Mus musculus Srsf6 (Serine/arginine-rich splicing factor 6) [Q3TWW8] (entries 1 to 226 of 453)

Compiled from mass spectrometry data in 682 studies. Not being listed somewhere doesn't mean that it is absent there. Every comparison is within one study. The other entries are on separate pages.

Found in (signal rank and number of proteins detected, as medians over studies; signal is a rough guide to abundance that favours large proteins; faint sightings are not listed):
- pancreatic epithelial cells | rank 81 of 5400 (1 study)
- induced regulatory T cells | rank 120 of 3800 (1 study)
- C2C12 cells | rank 170 of 6100 (2 studies, 97 to 250)
- intestine | rank 260 of 7600 (3 studies, 220 to 410)
- pluripotent stem cells | rank 270 of 7000 (1 study)
- mIMCD-3 cells | rank 230 of 5100 (2 studies, 25 to 440)
- spermatocytes | rank 290 of 7000 (1 study)
- nucleus pulposus | rank 230 of 4300 (1 study)
- BMA3.1A7 cells | rank 260 of 5500 (1 study)
- leukemia stem cells | rank 280 of 6100 (2 studies, 180 to 380)
- spinal cord stem cell cultures | rank 260 of 4900 (1 study)
- Hoxb8 progenitor cells | rank 270 of 4800 (1 study)
- RIL-175 cells | rank 180 of 1900 (1 study)
- RAW264.7 cells | rank 290 of 4900 (5 studies, 220 to 1200)
- kidney medullary cells | rank 280 of 4200 (1 study)
- posterior presomitic mesoderm | rank 370 of 7400 (1 study)
- J774A.1 cells | rank 250 of 3200 (2 studies, 230 to 260)
- Paneth cells (Mus musculus with Salmonella enterica) | rank 300 of 4600 (1 study)
- MH22a cells | rank 350 of 6300 (1 study)
- Paneth cells | rank 300 of 4600 (1 study)
- somites | rank 390 of 7500 (1 study)
- anterior presomitic mesoderm | rank 400 of 7500 (1 study)
- hematopoietic progenitor cells | rank 390 of 6600 (1 study)
- activated CD4+ T cells | rank 340 of 4600 (2 studies, 290 to 380)
- MEF cells | rank 360 of 5100 (1 study)
- head | rank 390 of 5800 (1 study)
- Pfa1 embryonic fibroblasts | rank 230 of 1900 (1 study)
- splenic red pulp macrophages | rank 420 of 6400 (1 study)
- IMG microglial cells | rank 460 of 7700 (2 studies, 310 to 620)
- large intestine | rank 470 of 7300 (1 study)
- type II pneumocytes | rank 220 of 1600 (1 study)
- pancreatic cancer organoids | rank 400 of 5100 (1 study)
- CD8+ T cells | rank 450 of 6500 (15 studies, middle half 350 to 640)
- stomach | rank 490 of 7700 (3 studies, 310 to 600)
- neuroblastoma tumor | rank 520 of 8200 (2 studies, 420 to 620)
- NSC-34 cells | rank 460 of 6300 (1 study)
- lung tumor-derived cells | rank 250 of 1800 (1 study)
- bone marrow | rank 400 of 4400 (4 studies, 260 to 590)
- immortalized macrophages | rank 360 of 3400 (2 studies, 220 to 500)
- tenocytes | rank 480 of 6200 (1 study)
- mast cells | rank 500 of 6600 (1 study)
- CD4+ T cells | rank 500 of 6100 (9 studies, middle half 270 to 820)
- T-cell blasts | rank 410 of 4100 (1 study)
- gonadal white adipocytes | rank 560 of 7600 (1 study)
- Pfa1 cells | rank 420 of 4100 (1 study)
- small cell lung cancer cells | rank 520 of 5700 (1 study)
- MIN6 cells | rank 520 of 5600 (2 studies, 370 to 670)
- skin fibroblasts | rank 510 of 5400 (1 study)
- blood progenitor cells | rank 640 of 8300 (1 study)
- neocortex | rank 510 of 5100 (1 study)
- blastocyst | rank 460 of 4200 (5 studies, 59 to 960)
- spinal cord macrophages | rank 660 of 8400 (1 study)
- bone marrow pro/pre-B cells | rank 470 of 4200 (1 study)
- microglia | rank 540 of 5600 (10 studies, middle half 340 to 1100)
- N9 microglia | rank 580 of 6300 (1 study)
- CGR8 cells | rank 570 of 6000 (1 study)
- activated splenocytes | rank 530 of 5000 (1 study)
- embryonic stem cells | rank 530 of 4900 (26 studies, middle half 250 to 690)
- forebrain excitatory neurons | rank 510 of 4700 (1 study)
- neural stem cells | rank 450 of 3600 (4 studies, 220 to 920)
- Hoxb8-derived neutrophils | rank 480 of 3900 (1 study)
- morula | rank 500 of 4300 (2 studies, 300 to 700)
- ovary | rank 640 of 6900 (2 studies, 610 to 680)
- cerebral microvessels | rank 370 of 2300 (1 study)
- fibroblasts | rank 620 of 6400 (2 studies, 620 to 630)
- neural progenitor cells | rank 390 of 2400 (3 studies, 370 to 520)
- gastruloids | rank 570 of 5000 (1 study)
- fetal liver HSPCs | rank 500 of 3800 (1 study)
- spleen | rank 660 of 6600 (11 studies, middle half 370 to 820)
- bone marrow neutrophils | rank 500 of 3700 (4 studies, 220 to 910)
- marginal zone B cells | rank 580 of 4900 (1 study)
- splenic marginal zone B cells | rank 580 of 4900 (1 study)
- thymus | rank 740 of 7900 (2 studies, 390 to 1100)
- Neuro-2a cells | rank 500 of 3500 (3 studies, 480 to 820)
- intestinal organoids | rank 570 of 4600 (3 studies, 530 to 840)
- pancreatic cancer cells | rank 710 of 7100 (1 study)
- Ba/F3 cells | rank 600 of 4900 (3 studies, 450 to 720)
- intestinal epithelial cells | rank 730 of 7300 (1 study)
- pre-B cells | rank 480 of 3000 (2 studies, 400 to 560)
- naive CD8+ T cells | rank 600 of 4700 (2 studies, 220 to 980)
- LM3 cells | rank 660 of 5800 (1 study)
- cortical neurons | rank 650 of 5500 (7 studies, 250 to 3000)
- paw skin | rank 740 of 6900 (2 studies, 740 to 750)
- Hepa 1-6 cells | rank 700 of 6100 (2 studies, 410 to 990)
- calvarial osteoblasts | rank 630 of 4800 (1 study)
- AML cells | rank 680 of 5600 (1 study)
- gonadal adipose tissue | rank 730 of 6400 (1 study)
- spermatogonia | rank 710 of 5900 (2 studies, 260 to 1200)
- spleen T cells | rank 540 of 3300 (1 study)
- testis | rank 690 of 5500 (8 studies, middle half 600 to 840)
- NIH-3T3 cells | rank 630 of 4600 (8 studies, middle half 410 to 830)
- hepatoma cells | rank 860 of 8600 (1 study)
- AML12 cells | rank 600 of 4100 (3 studies, 210 to 1800)
- EpH4 cells | rank 400 of 1800 (1 study)
- naive CD4+ T cells | rank 560 of 3500 (4 studies, 170 to 700)
- natural killer cells | rank 650 of 4600 (2 studies, 350 to 950)
- cortical thymic epithelial cells | rank 520 of 2900 (1 study)
- lung adenocarcinoma cells | rank 720 of 5500 (1 study)
- ileum | rank 760 of 6100 (1 study)
- visceral adipose tissue | rank 780 of 6300 (2 studies, 640 to 900)
- colon crypt stem cells | rank 390 of 1600 (1 study)
- immortalized bone marrow-derived macrophages | rank 650 of 4400 (5 studies, 260 to 870)
- BV-2 cells | rank 760 of 6000 (5 studies, 460 to 1000)
- Hoxb8-FL cells | rank 500 of 2600 (1 study)
- GT1-7 cells | rank 610 of 3700 (1 study)
- NCU10K cells | rank 610 of 3600 (1 study)
- femur | rank 800 of 6200 (1 study)
- thoracic aorta | rank 920 of 7900 (1 study)
- iKras PDAC cells | rank 740 of 5100 (1 study)
- cytotoxic T cells | rank 840 of 6600 (5 studies, 410 to 950)
- embryonic fibroblasts | rank 740 of 4800 (26 studies, middle half 450 to 1100)
- tail tendon | rank 520 of 2300 (1 study)
- forearm bone | rank 850 of 6400 (1 study)
- bone marrow inflammatory monocytes | rank 880 of 6700 (1 study)
- cardiac outflow tract | rank 860 of 6200 (1 study)
- peritoneal macrophages | rank 900 of 6800 (1 study)
- bEnd.3 cells | rank 800 of 5300 (2 studies, 520 to 1100)
- mammary tumor cells | rank 580 of 2800 (2 studies, 450 to 700)
- abscess interface (Mus musculus with Staphylococcus aureus) | rank 530 of 2200 (1 study)
- subcutaneous adipose tissue | rank 900 of 6200 (2 studies, 850 to 950)
- cancer-associated fibroblasts | rank 850 of 5500 (1 study)
- pelvis | rank 900 of 6100 (1 study)
- preCFU-E bone marrow progenitors | rank 770 of 4400 (1 study)
- colon absorptive progenitor cells | rank 470 of 1600 (1 study)
- RAW264.7 cells (Mus musculus with Streptococcus suis) | rank 620 of 2800 (1 study)
- distal colon | rank 920 of 6000 (1 study)
- bone marrow-derived macrophages | rank 860 of 5100 (11 studies, middle half 750 to 1500)
- proximal colon | rank 930 of 5900 (1 study)
- activated T cells | rank 580 of 2300 (1 study)
- osteoclasts | rank 710 of 3400 (1 study)
- preMegE bone marrow progenitors | rank 790 of 4200 (1 study)
- LLC cells | rank 900 of 5500 (1 study)
- pancreas | rank 1100 of 7400 (2 studies, 850 to 1300)
- Th17 cells | rank 830 of 4600 (2 studies, 760 to 900)
- colon enterocytes | rank 480 of 1500 (1 study)
- colon secretory progenitor cells | rank 420 of 1100 (1 study)
- MC3T3 cells | rank 280 of 480 (1 study)
- muscle stem cells | rank 960 of 5900 (2 studies, 840 to 1100)
- cortical projection neurons | rank 480 of 1400 (1 study)
- KP-1 cells | rank 760 of 3600 (1 study)
- kidney abscess (Mus musculus with Staphylococcus aureus) | rank 580 of 2100 (1 study)
- J774A.1 cells (Mus musculus with Mycobacterium smegmatis) | rank 260 of 430 (1 study)
- kidney cortex | rank 530 of 1800 (1 study)
- Th2 cells | rank 1100 of 7200 (2 studies, 890 to 1200)
- γδT17 cells | rank 990 of 6100 (1 study)
- T cells | rank 910 of 5100 (4 studies, 560 to 1300)
- reprogrammed hepatocytes | rank 790 of 3800 (1 study)
- Y1 cells | rank 750 of 3400 (1 study)
- cortical astrocytes | rank 1000 of 6500 (1 study)
- MPC3 cells | rank 650 of 2500 (1 study)
- round spermatids | rank 1000 of 6100 (2 studies, 350 to 1700)
- pancreatic islets | rank 990 of 5700 (6 studies, 580 to 2400)
- bone marrow-derived macrophages (Mus musculus with Mycobacterium avium) | rank 610 of 2100 (1 study)
- lineage-negative bone marrow cells | rank 850 of 4000 (1 study)
- dorsal root ganglion | rank 1200 of 7900 (3 studies, 1100 to 3700)
- 3T3-L1 adipocytes | rank 740 of 3000 (1 study)
- MutuDC cells | rank 1100 of 6400 (1 study)
- lung tumor | rank 970 of 5000 (2 studies, 720 to 1200)
- macrophages | rank 1000 of 5500 (2 studies, 880 to 1200)
- hematopoietic stem cells | rank 540 of 1500 (3 studies, 240 to 640)
- muscle satellite cells | rank 720 of 2700 (1 study)
- CLU177 cells | rank 900 of 4100 (1 study)
- cultured microglia | rank 1200 of 7000 (1 study)
- lymph node T cells | rank 1200 of 7000 (1 study)
- bone marrow-derived dendritic cells (Mus musculus with Murine coronavirus) | rank 710 of 2600 (1 study)
- cortical cultures | rank 730 of 2700 (2 studies, 260 to 1200)
- glomerular endothelial cells | rank 900 of 4000 (1 study)
- colon | rank 860 of 3600 (10 studies, middle half 650 to 1300)
- calvaria | rank 980 of 4600 (1 study)
- colon tuft cells | rank 420 of 830 (1 study)
- mesangial cells | rank 870 of 3500 (1 study)
- primary hepatocytes | rank 1000 of 4900 (2 studies, 830 to 1300)
- small intestine | rank 1200 of 6000 (2 studies, 160 to 2100)
- colon epithelium (Mus musculus with Citrobacter rodentium) | rank 1200 of 6300 (1 study)
- blood myeloid cells | rank 1200 of 6000 (1 study)
- embryonic cerebral cortex | rank 1200 of 6200 (2 studies, 1100 to 1300)
- embryo head | rank 1300 of 7400 (1 study)
- spinal cord neural stem cells | rank 1100 of 5400 (1 study)
- C2C12 myoblasts | rank 640 of 1700 (1 study)
- superior mesenteric artery | rank 770 of 2400 (1 study)
- B cells | rank 1200 of 6000 (3 studies, 280 to 2100)
- C2C12 myotubes | rank 960 of 3800 (3 studies, 900 to 980)
- colon (Mus musculus with Citrobacter rodentium) | rank 1100 of 4700 (1 study)
- blood basophils | rank 960 of 3700 (1 study)
- lens | rank 890 of 3100 (2 studies, 820 to 950)
- spleen B cells | rank 1200 of 5900 (2 studies, 1100 to 1400)
- bone marrow monocytes | rank 1000 of 4100 (1 study)
- B16 cells | rank 1200 of 5600 (1 study)
- Renca cells | rank 500 of 920 (1 study)
- primary myoblasts | rank 1200 of 5000 (2 studies, 390 to 2000)
- intestinal crypts | rank 1000 of 3800 (2 studies, 300 to 1800)
- rod photoreceptors | rank 560 of 1100 (1 study)
- back skin dermis | rank 750 of 1900 (1 study)
- forepaw | rank 1000 of 3500 (1 study)
- monocytic MDSCs | rank 750 of 1900 (1 study)
- alveolar type 2 cells | rank 1100 of 3700 (1 study)
- skin | rank 890 of 2600 (4 studies, 260 to 1300)
- bone marrow-derived dendritic cells | rank 940 of 2900 (2 studies, 810 to 1100)
- dorsal root ganglion macrophages | rank 760 of 1900 (1 study)
- dentate gyrus granule cell layer | rank 1100 of 3700 (1 study)
- back skin | rank 1100 of 3600 (1 study)
- mini-oocytes | rank 1400 of 6000 (1 study)
- aorta | rank 1200 of 4600 (2 studies, 290 to 2200)
- podocytes | rank 1300 of 5500 (2 studies, 840 to 1800)
- kidney glomerulus | rank 1700 of 8800 (1 study)
- primary neurons | rank 1800 of 9200 (1 study)
- lung | rank 1400 of 5800 (17 studies, middle half 810 to 1800)
- jejunum | rank 1400 of 5400 (3 studies, 190 to 2200)
- CT26 cells | rank 860 of 2100 (1 study)
- cortical GFP-negative cells | rank 1200 of 3900 (2 studies, 630 to 1800)
- cerebellum | rank 1500 of 6000 (7 studies, 540 to 2800)
- cortical cultures (Mus musculus with Human alphaherpesvirus 1) | rank 1300 of 4100 (1 study)
- saliva | rank 1000 of 2700 (1 study)
- hippocampal neurons | rank 1700 of 7300 (2 studies, 1400 to 2000)
- kidney | rank 1500 of 5500 (22 studies, middle half 1100 to 2300)
- embryo | rank 1500 of 5400 (2 studies, 380 to 2600)
- 8-cell embryo | rank 1200 of 3900 (2 studies, 1100 to 1400)
- cardiac endothelial cells | rank 930 of 2100 (1 study)
- oocytes | rank 1200 of 3600 (4 studies, 800 to 1500)
- cerebral cortex | rank 1700 of 6800 (7 studies, 690 to 4300)
- brain endothelial cells | rank 1400 of 4300 (5 studies, 590 to 2900)
- small intestine epithelium | rank 1300 of 4200 (2 studies, 1200 to 1500)
- sciatic nerve | rank 1700 of 6400 (5 studies, 1500 to 4300)
- skeletal muscle | rank 1300 of 3700 (7 studies, 470 to 2100)
- midbrain | rank 1500 of 5100 (1 study)
- lymph node fibroblastic reticular cells | rank 1100 of 2800 (1 study)